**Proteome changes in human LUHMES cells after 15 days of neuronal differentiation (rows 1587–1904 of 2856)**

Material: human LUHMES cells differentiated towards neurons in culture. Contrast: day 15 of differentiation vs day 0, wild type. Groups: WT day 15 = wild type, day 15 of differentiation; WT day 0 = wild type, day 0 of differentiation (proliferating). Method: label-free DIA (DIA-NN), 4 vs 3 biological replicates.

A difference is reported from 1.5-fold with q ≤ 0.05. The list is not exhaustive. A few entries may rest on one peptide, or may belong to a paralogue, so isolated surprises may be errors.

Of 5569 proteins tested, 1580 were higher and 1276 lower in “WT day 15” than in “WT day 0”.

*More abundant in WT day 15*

| gene name | protein | fold change |
| --- | --- | --- |
| CORO1C | Coronin-1C | 2.6x |
| NAPG | Gamma-soluble NSF attachment protein | 2.6x |
| TCAF1 | TRPM8 channel-associated factor 1 | 2.6x |
| C9orf72 | Guanine nucleotide exchange factor C9orf72 | 2.6x |
| VIPAS39 | Spermatogenesis-defective protein 39 homolog | 2.6x |
| BPNT1 | 3'(2'),5'-bisphosphate nucleotidase 1 | 2.6x |
| PPOX | Protoporphyrinogen oxidase | 2.6x |
| CTNND1 | Catenin delta-1 | 2.6x |
| KYAT1 | Kynurenine--oxoglutarate transaminase 1 | 2.6x |
| TSC1 | Hamartin | 2.6x |
| STRN4 | Striatin-4 | 2.6x |
| ARRB2 | Beta-arrestin-2 | 2.6x |
| DUSP3 | Dual specificity protein phosphatase 3 | 2.6x |
| PDE6D | Retinal rod rhodopsin-sensitive cGMP 3',5'-cyclic phosphodiesterase subunit delta | 2.6x |
| PPM1A | Protein phosphatase 1A | 2.6x |
| PFKM | ATP-dependent 6-phosphofructokinase, muscle type | 2.6x |
| BCAT2 | Branched-chain-amino-acid aminotransferase, mitochondrial | 2.5x |
| AGTPBP1 | Cytosolic carboxypeptidase 1 | 2.5x |
| HINT2 | Adenosine 5'-monophosphoramidase HINT2 | 2.5x |
| RABGAP1 | Rab GTPase-activating protein 1 | 2.5x |
| SH3GLB1 | Endophilin-B1 | 2.5x |
| UBA1 | Ubiquitin-like modifier-activating enzyme 1 | 2.5x |
| DYNC1LI1 | Cytoplasmic dynein 1 light intermediate chain 1 | 2.5x |
| GSK3A | Glycogen synthase kinase-3 alpha | 2.5x |
| GNA11 | Guanine nucleotide-binding protein subunit alpha-11 | 2.5x |
| CC2D1A | Coiled-coil and C2 domain-containing protein 1A | 2.5x |
| TBC1D24 | TBC1 domain family member 24 | 2.5x |
| SDR39U1 | Epimerase family protein SDR39U1 | 2.5x |
| BORCS5 | BLOC-1-related complex subunit 5 | 2.5x |
| NRM | Nurim | 2.5x |
| CAPZA2 | F-actin-capping protein subunit alpha-2 | 2.5x |
| PTPRG | Receptor-type tyrosine-protein phosphatase gamma | 2.5x |
| PIK3R1 | Phosphatidylinositol 3-kinase regulatory subunit alpha | 2.5x |
| RHOT1 | Mitochondrial Rho GTPase 1 | 2.5x |
| RASA1 | Ras GTPase-activating protein 1 | 2.5x |
| PRDX2 | Peroxiredoxin-2 | 2.5x |
| HDHD2 | Haloacid dehalogenase-like hydrolase domain-containing protein 2 | 2.5x |
| VPS13C | Intermembrane lipid transfer protein VPS13C | 2.5x |
| PDPK1 | 3-phosphoinositide-dependent protein kinase 1 | 2.5x |
| ELMOD2 | ELMO domain-containing protein 2 | 2.5x |
| HNRNPH2 | Heterogeneous nuclear ribonucleoprotein H2 | 2.5x |
| ARID1B | AT-rich interactive domain-containing protein 1B | 2.5x |
| UGP2 | UTP--glucose-1-phosphate uridylyltransferase | 2.5x |
| CKB | Creatine kinase B-type | 2.5x |
| YWHAH | 14-3-3 protein eta | 2.5x |
| POGLUT1 | Protein O-glucosyltransferase 1 | 2.5x |
| CORO1B | Coronin-1B | 2.5x |
| PRKAA1 | 5'-AMP-activated protein kinase catalytic subunit alpha-1 | 2.5x |
| SYNE2 | Nesprin-2 | 2.5x |
| GSTM3 | Glutathione S-transferase Mu 3 | 2.5x |
| NRBP1 | Nuclear receptor-binding protein | 2.5x |
| OSBPL2 | Oxysterol-binding protein-related protein 2 | 2.5x |
| MAGI1 | Membrane-associated guanylate kinase, WW and PDZ domain-containing protein 1 | 2.5x |
| ATP6V1D | V-type proton ATPase subunit D | 2.5x |
| PRCP | Lysosomal Pro-X carboxypeptidase | 2.5x |
| AGO1 | Protein argonaute-1 | 2.5x |
| PUDP | Pseudouridine-5'-phosphatase | 2.4x |
| APOOL | MICOS complex subunit MIC27 | 2.4x |
| FAM76B | Protein FAM76B | 2.4x |
| SPAST | Spastin | 2.4x |
| GUSB | Beta-glucuronidase | 2.4x |
| PLXNB2 | Plexin-B2 | 2.4x |
| SMAP2 | Stromal membrane-associated protein 2 | 2.4x |
| NIT1 | Deaminated glutathione amidase | 2.4x |
| PRKAR1A | cAMP-dependent protein kinase type I-alpha regulatory subunit | 2.4x |
| TTC5 | Tetratricopeptide repeat protein 5 | 2.4x |
| RMND1 | Required for meiotic nuclear division protein 1 homolog | 2.4x |
| FAM120B | Constitutive coactivator of peroxisome proliferator-activated receptor gamma | 2.4x |
| EXOC7 | Exocyst complex component 7 | 2.4x |
| SRPK2 | SRSF protein kinase 2 | 2.4x |
| AKAP8L | A-kinase anchor protein 8-like | 2.4x |
| PJA2 | E3 ubiquitin-protein ligase Praja-2 | 2.4x |
| TNKS1BP1 | 182 kDa tankyrase-1-binding protein | 2.4x |
| ANK3 | Ankyrin-3 | 2.4x |
| SLC7A6 | Y+L amino acid transporter 2 | 2.4x |
| SLC4A8 | Electroneutral sodium bicarbonate exchanger 1 | 2.4x |
| SERPINB6 | Serpin B6 | 2.4x |
| AMPD2 | AMP deaminase 2 | 2.4x |
| NF1 | Neurofibromin | 2.4x |
| PHPT1 | 14 kDa phosphohistidine phosphatase | 2.4x |
| ACADSB | Short/branched chain specific acyl-CoA dehydrogenase, mitochondrial | 2.4x |
| EXOC2 | Exocyst complex component 2 | 2.4x |
| PEA15 | Astrocytic phosphoprotein PEA-15 | 2.4x |
| SUGP2 | SURP and G-patch domain-containing protein 2 | 2.4x |
| DIP2A | Disco-interacting protein 2 homolog A | 2.4x |
| GRHPR | Glyoxylate reductase/hydroxypyruvate reductase | 2.4x |
| TSPAN14 | Tetraspanin-14 | 2.4x |
| FTH1 | Ferritin heavy chain | 2.4x |
| ARMCX3 | Armadillo repeat-containing X-linked protein 3 | 2.4x |
| TRIM13 | E3 ubiquitin-protein ligase TRIM13 | 2.4x |
| DMAC2L | ATP synthase subunit s, mitochondrial | 2.4x |
| USP11 | Ubiquitin carboxyl-terminal hydrolase 11 | 2.4x |
| ABI2 | Abl interactor 2 | 2.4x |
| VCAN | Versican core protein | 2.4x |
| PON2 | Serum paraoxonase/arylesterase 2 | 2.4x |
| PEX5 | Peroxisomal targeting signal 1 receptor | 2.4x |
| EIF4A2 | Eukaryotic initiation factor 4A-II | 2.4x |
| MEX3A | RNA-binding protein MEX3A | 2.4x |
| GRK2 | Beta-adrenergic receptor kinase 1 | 2.4x |
| NIT2 | Omega-amidase NIT2 | 2.4x |
| FHIP2A | FHF complex subunit HOOK interacting protein 2A | 2.4x |
| NCSTN | Nicastrin | 2.4x |
| RALA | Ras-related protein Ral-A | 2.4x |
| MFSD10 | Major facilitator superfamily domain-containing protein 10 | 2.4x |
| AKAP12 | A-kinase anchor protein 12 | 2.4x |
| ODR4 | Protein odr-4 homolog | 2.4x |
| ARPC4 | Actin-related protein 2/3 complex subunit 4 | 2.4x |
| ARG2 | Arginase-2, mitochondrial | 2.4x |
| PICALM | Phosphatidylinositol-binding clathrin assembly protein | 2.4x |
| ZEB2 | Zinc finger E-box-binding homeobox 2 | 2.4x |
| NEDD4 | E3 ubiquitin-protein ligase NEDD4 | 2.4x |
| VPS33B | Vacuolar protein sorting-associated protein 33B | 2.4x |
| DTD2 | D-aminoacyl-tRNA deacylase 2 | 2.4x |
| FAM118A | Protein FAM118A | 2.4x |
| IST1 | IST1 homolog | 2.3x |
| EPN1 | Epsin-1 | 2.3x |
| ABRACL | Costars family protein ABRACL | 2.3x |
| ARPC3 | Actin-related protein 2/3 complex subunit 3 | 2.3x |
| DOCK7 | Dedicator of cytokinesis protein 7 | 2.3x |
| ARPC2 | Actin-related protein 2/3 complex subunit 2 | 2.3x |
| STRN | Striatin | 2.3x |
| TSC22D1 | TSC22 domain family protein 1 | 2.3x |
| LFNG | Beta-1,3-N-acetylglucosaminyltransferase lunatic fringe | 2.3x |
| PI4K2A | Phosphatidylinositol 4-kinase type 2-alpha | 2.3x |
| KLHL42 | Kelch-like protein 42 | 2.3x |
| MVP | Major vault protein | 2.3x |
| CTSD | Cathepsin D | 2.3x |
| CDC42 | Cell division control protein 42 homolog | 2.3x |
| GRID1 | Glutamate receptor ionotropic, delta-1 | 2.3x |
| PCMT1 | Protein-L-isoaspartate(D-aspartate) O-methyltransferase | 2.3x |
| HYOU1 | Hypoxia up-regulated protein 1 | 2.3x |
| RBBP9 | Serine hydrolase RBBP9 | 2.3x |
| MYLK3 | Myosin light chain kinase 3 | 2.3x |
| ARMC10 | Armadillo repeat-containing protein 10 | 2.3x |
| CEP41 | Centrosomal protein of 41 kDa | 2.3x |
| TBCB | Tubulin-folding cofactor B | 2.3x |
| EML4 | Echinoderm microtubule-associated protein-like 4 | 2.3x |
| SUOX | Sulfite oxidase, mitochondrial | 2.3x |
| SEPTIN7 | Septin-7 | 2.3x |
| GDAP2 | Ganglioside-induced differentiation-associated protein 2 | 2.3x |
| HGS | Hepatocyte growth factor-regulated tyrosine kinase substrate | 2.3x |
| WBP2 | WW domain-binding protein 2 | 2.3x |
| COG3 | Conserved oligomeric Golgi complex subunit 3 | 2.3x |
| C8orf82 | UPF0598 protein C8orf82 | 2.3x |
| PRKAR2A | cAMP-dependent protein kinase type II-alpha regulatory subunit | 2.3x |
| TRAPPC6B | Trafficking protein particle complex subunit 6B | 2.3x |
| HIF1AN | Hypoxia-inducible factor 1-alpha inhibitor | 2.3x |
| RCN2 | Reticulocalbin-2 | 2.3x |
| DNM3 | Dynamin-3 | 2.3x |
| ATG2B | Autophagy-related protein 2 homolog B | 2.3x |
| ATP2B1 | Plasma membrane calcium-transporting ATPase 1 | 2.3x |
| DHTKD1 | 2-oxoadipate dehydrogenase complex component E1 | 2.3x |
| HNRNPUL2 | Heterogeneous nuclear ribonucleoprotein U-like protein 2 | 2.3x |
| CTNNA1 | Catenin alpha-1 | 2.3x |
| AP2B1 | AP-2 complex subunit beta | 2.3x |
| RABL3 | Rab-like protein 3 | 2.3x |
| IAH1 | Isoamyl acetate-hydrolyzing esterase 1 homolog | 2.3x |
| MYCBP2 | E3 ubiquitin-protein ligase MYCBP2 | 2.3x |
| CCNT2 | Cyclin-T2 | 2.3x |

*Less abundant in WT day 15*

| gene | name | fold change |
| --- | --- | --- |
| DRG1 | Developmentally-regulated GTP-binding protein 1 | 2.3x |
| EIF3G | Eukaryotic translation initiation factor 3 subunit G | 2.3x |
| COA4 | Cytochrome c oxidase assembly factor 4 homolog, mitochondrial | 2.3x |
| NOSIP | Nitric oxide synthase-interacting protein | 2.3x |
| EEF2 | Elongation factor 2 | 2.3x |
| PYCR2 | Pyrroline-5-carboxylate reductase 2 | 2.3x |
| TMA7 | Translation machinery-associated protein 7 | 2.3x |
| DCUN1D5 | DCN1-like protein 5 | 2.3x |
| RPAP2 | Putative RNA polymerase II subunit B1 CTD phosphatase RPAP2 | 2.3x |
| NECAP2 | Adaptin ear-binding coat-associated protein 2 | 2.3x |
| SUPT16H | FACT complex subunit SPT16 | 2.3x |
| RPL29 | Large ribosomal subunit protein eL29 | 2.3x |
| HYPK | Huntingtin-interacting protein K | 2.3x |
| SMN1 | Survival motor neuron protein | 2.3x |
| EIF4G1 | Eukaryotic translation initiation factor 4 gamma 1 | 2.3x |
| VARS2 | Valine--tRNA ligase, mitochondrial | 2.3x |
| RPSA | Small ribosomal subunit protein uS2 | 2.3x |
| PALS2 | Protein PALS2 | 2.3x |
| NAA15 | N-alpha-acetyltransferase 15, NatA auxiliary subunit | 2.3x |
| PPIE | Peptidyl-prolyl cis-trans isomerase E | 2.3x |
| MSH2 | DNA mismatch repair protein Msh2 | 2.3x |
| GHITM | Growth hormone-inducible transmembrane protein | 2.3x |
| PRORP | Mitochondrial ribonuclease P catalytic subunit | 2.3x |
| RCE1 | CAAX prenyl protease 2 | 2.3x |
| RABEPK | Rab9 effector protein with kelch motifs | 2.3x |
| EIF3K | Eukaryotic translation initiation factor 3 subunit K | 2.3x |
| HSPA9 | Stress-70 protein, mitochondrial | 2.3x |
| NCL | Nucleolin | 2.3x |
| ARPC1B | Actin-related protein 2/3 complex subunit 1B | 2.3x |
| DNAJC17 | DnaJ homolog subfamily C member 17 | 2.3x |
| RCN3 | Reticulocalbin-3 | 2.3x |
| SELENOO | Protein adenylyltransferase SelO, mitochondrial | 2.3x |
| RPS4X | Small ribosomal subunit protein eS4, X isoform | 2.3x |
| PKN2 | Serine/threonine-protein kinase N2 | 2.3x |
| SRM | Spermidine synthase | 2.3x |
| RPS10 | Small ribosomal subunit protein eS10 | 2.3x |
| GLUL | Glutamine synthetase | 2.3x |
| RPS9 | Small ribosomal subunit protein uS4 | 2.3x |
| DDX39A | ATP-dependent RNA helicase DDX39A | 2.3x |
| RPL18 | Large ribosomal subunit protein eL18 | 2.3x |
| NUDC | Nuclear migration protein nudC | 2.3x |
| CDK19 | Cyclin-dependent kinase 19 | 2.3x |
| CALD1 | Caldesmon | 2.3x |
| RPL13 | Large ribosomal subunit protein eL13 | 2.3x |
| POLR2L | DNA-directed RNA polymerases I, II, and III subunit RPABC5 | 2.3x |
| RPL38 | Large ribosomal subunit protein eL38 | 2.3x |
| ATAD3A | ATPase family AAA domain-containing protein 3A | 2.3x |
| GEMIN2 | Gem-associated protein 2 | 2.3x |
| RPAP3 | RNA polymerase II-associated protein 3 | 2.2x |
| EXOSC1 | Exosome complex component CSL4 | 2.2x |
| CRIPT | Cysteine-rich PDZ-binding protein | 2.2x |
| PHAX | Phosphorylated adapter RNA export protein | 2.2x |
| MRPL34 | Large ribosomal subunit protein bL34m | 2.2x |
| TMEM161A | Transmembrane protein 161A | 2.2x |
| XAB2 | Pre-mRNA-splicing factor SYF1 | 2.2x |
| TRMT6 | tRNA (adenine(58)-N(1))-methyltransferase non-catalytic subunit TRM6 | 2.2x |
| MPHOSPH6 | M-phase phosphoprotein 6 | 2.2x |
| PPWD1 | Peptidylprolyl isomerase domain and WD repeat-containing protein 1 | 2.2x |
| CDK6 | Cyclin-dependent kinase 6 | 2.2x |
| SURF6 | Surfeit locus protein 6 | 2.2x |
| PPAT | Amidophosphoribosyltransferase | 2.2x |
| NUP50 | Nuclear pore complex protein Nup50 | 2.2x |
| CWC22 | Pre-mRNA-splicing factor CWC22 homolog | 2.2x |
| GNB1L | Guanine nucleotide-binding protein subunit beta-like protein 1 | 2.2x |
| EIF2S3 | Eukaryotic translation initiation factor 2 subunit 3 | 2.2x |
| RPL7A | Large ribosomal subunit protein eL8 | 2.2x |
| MLH1 | DNA mismatch repair protein Mlh1 | 2.2x |
| CDK2AP1 | Cyclin-dependent kinase 2-associated protein 1 | 2.2x |
| RPLP2 | Large ribosomal subunit protein P2 | 2.2x |
| UXT | Protein UXT | 2.2x |
| TRABD | TraB domain-containing protein | 2.2x |
| SPART | Spartin | 2.2x |
| AFG2B | ATPase family gene 2 protein homolog B | 2.2x |
| LARP1B | La-related protein 1B | 2.2x |
| TENT4B | Terminal nucleotidyltransferase 4B | 2.2x |
| SCD | Stearoyl-CoA desaturase | 2.2x |
| SAP30BP | SAP30-binding protein | 2.2x |
| RPL15 | Large ribosomal subunit protein eL15 | 2.2x |
| EIF5A | Eukaryotic translation initiation factor 5A-1 | 2.2x |
| NUP35 | Nucleoporin NUP35 | 2.2x |
| SLIRP | SRA stem-loop-interacting RNA-binding protein, mitochondrial | 2.2x |
| HEATR3 | HEAT repeat-containing protein 3 | 2.2x |
| EIF2A | Eukaryotic translation initiation factor 2A | 2.2x |
| RPL34 | Large ribosomal subunit protein eL34 | 2.2x |
| SRPRB | Signal recognition particle receptor subunit beta | 2.2x |
| NEUROD1 | Neurogenic differentiation factor 1 | 2.2x |
| RPL35A | Large ribosomal subunit protein eL33 | 2.2x |
| ANAPC2 | Anaphase-promoting complex subunit 2 | 2.2x |
| PPFIBP1 | Liprin-beta-1 | 2.2x |
| HAUS5 | HAUS augmin-like complex subunit 5 | 2.2x |
| RPL26 | Large ribosomal subunit protein uL24 | 2.2x |
| GADD45GIP1 | Large ribosomal subunit protein mL64 | 2.2x |
| MRPS28 | Small ribosomal subunit protein bS1m | 2.2x |
| EIF3F | Eukaryotic translation initiation factor 3 subunit F | 2.2x |
| RPP30 | Ribonuclease P protein subunit p30 | 2.2x |
| BICD2 | Protein bicaudal D homolog 2 | 2.2x |
| RPL13A | Large ribosomal subunit protein uL13 | 2.2x |
| ORC2 | Origin recognition complex subunit 2 | 2.2x |
| AAAS | Aladin | 2.2x |
| RPL18A | Large ribosomal subunit protein eL20 | 2.2x |
| TCF3 | Transcription factor E2-alpha | 2.2x |
| NEU1 | Sialidase-1 | 2.2x |
| PNMA2 | Paraneoplastic antigen Ma2 | 2.2x |
| EIF3J | Eukaryotic translation initiation factor 3 subunit J | 2.2x |
| TMEM165 | Putative divalent cation/proton antiporter TMEM165 | 2.2x |
| TGS1 | Trimethylguanosine synthase | 2.2x |
| GAR1 | H/ACA ribonucleoprotein complex subunit 1 | 2.2x |
| LRBA | Lipopolysaccharide-responsive and beige-like anchor protein | 2.2x |
| FEN1 | Flap endonuclease 1 | 2.2x |
| HNRNPCL3/HNRNPCL1/HNRNPCL4 | Heterogeneous nuclear ribonucleoprotein C-like 3 | 2.2x |
| PAIP2 | Polyadenylate-binding protein-interacting protein 2 | 2.2x |
| RNF114 | E3 ubiquitin-protein ligase RNF114 | 2.2x |
| PIH1D1 | PIH1 domain-containing protein 1 | 2.2x |
| MRPS18B | Small ribosomal subunit protein mS40 | 2.2x |
| LARP4B | La-related protein 4B | 2.2x |
| RPS27L | Ribosomal protein eS27-like | 2.2x |
| RPL36 | Large ribosomal subunit protein eL36 | 2.2x |
| UBR7 | Putative E3 ubiquitin-protein ligase UBR7 | 2.1x |
| EIF4A1 | Eukaryotic initiation factor 4A-I | 2.1x |
| MAPK14 | Mitogen-activated protein kinase 14 | 2.1x |
| EIF4B | Eukaryotic translation initiation factor 4B | 2.1x |
| EIF3D | Eukaryotic translation initiation factor 3 subunit D | 2.1x |
| SLC35E1 | Solute carrier family 35 member E1 | 2.1x |
| PDF | Peptide deformylase, mitochondrial | 2.1x |
| BEND3 | BEN domain-containing protein 3 | 2.1x |
| ORC4 | Origin recognition complex subunit 4 | 2.1x |
| TTLL12 | Tubulin--tyrosine ligase-like protein 12 | 2.1x |
| XPO4 | Exportin-4 | 2.1x |
| NDC1 | Nucleoporin NDC1 | 2.1x |
| MRPS31 | Small ribosomal subunit protein mS31 | 2.1x |
| MRPS22 | Small ribosomal subunit protein mS22 | 2.1x |
| SSB | Lupus La protein | 2.1x |
| PTDSS1 | Phosphatidylserine synthase 1 | 2.1x |
| ZW10 | Centromere/kinetochore protein zw10 homolog | 2.1x |
| TRMT11 | tRNA (guanine(10)-N(2))-methyltransferase TRMT11 | 2.1x |
| EIF1 | Eukaryotic translation initiation factor 1 | 2.1x |
| EIF3E | Eukaryotic translation initiation factor 3 subunit E | 2.1x |
| RPL10 | Large ribosomal subunit protein uL16 | 2.1x |
| PRDX6 | Peroxiredoxin-6 | 2.1x |
| CLPX | ATP-dependent clpX-like chaperone, mitochondrial | 2.1x |
| YME1L1 | ATP-dependent zinc metalloprotease YME1L1 | 2.1x |
| NSUN2 | RNA cytosine C(5)-methyltransferase NSUN2 | 2.1x |
| MRPS34 | Small ribosomal subunit protein mS34 | 2.1x |
| EIF3B | Eukaryotic translation initiation factor 3 subunit B | 2.1x |
| CSE1L | Exportin-2 | 2.1x |
| DCK | Deoxycytidine kinase | 2.1x |
| MAP2K3 | Dual specificity mitogen-activated protein kinase kinase 3 | 2.1x |
| RPS26 | Small ribosomal subunit protein eS26 | 2.1x |
| LRPPRC | Leucine-rich PPR motif-containing protein, mitochondrial | 2.1x |
| AQR | RNA helicase aquarius | 2.1x |
| PNP | Purine nucleoside phosphorylase | 2.1x |
| RPL4 | Large ribosomal subunit protein uL4 | 2.1x |
| MDC1 | Mediator of DNA damage checkpoint protein 1 | 2.1x |
| PDS5A | Sister chromatid cohesion protein PDS5 homolog A | 2.1x |
| SLC38A1 | Sodium-coupled neutral amino acid symporter 1 | 2.1x |
| RABGGTB | Geranylgeranyl transferase type-2 subunit beta | 2.1x |
| YTHDF2 | YTH domain-containing family protein 2 | 2.1x |
| POLR3A | DNA-directed RNA polymerase III subunit RPC1 | 2.1x |
| PNPT1 | Polyribonucleotide nucleotidyltransferase 1, mitochondrial | 2.1x |